**PPT1, Phosphoenolpyruvate/phosphate translocator 1, chloroplastic, Oryza sativa**

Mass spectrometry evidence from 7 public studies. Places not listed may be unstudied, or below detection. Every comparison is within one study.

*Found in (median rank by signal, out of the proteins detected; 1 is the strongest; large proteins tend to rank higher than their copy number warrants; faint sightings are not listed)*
- leaf (Oryza sativa with Magnaporthe oryzae) — #190 of 2300 (1 study)
- leaf — #1400 of 7500 (5 studies, 140 to 6600)
- cultured cells — #830 of 1900 (1 study)
- seed — #2400 of 6000 (1 study)
- shoot (Oryza sativa with Rhizoctonia solani) — #2000 of 4300 (1 study)
- shoot — #2300 of 4300 (1 study)

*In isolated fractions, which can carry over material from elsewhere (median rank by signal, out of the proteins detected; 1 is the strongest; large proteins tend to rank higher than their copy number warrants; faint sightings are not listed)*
- shoot, extracellular vesicles (Oryza sativa with Rhizoctonia solani) — #670 of 3300 (1 study)
- shoot, extracellular vesicles — #770 of 3900 (1 study)

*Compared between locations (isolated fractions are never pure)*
- seed vs leaf — Oryza sativa — 2.1x lower (n=3)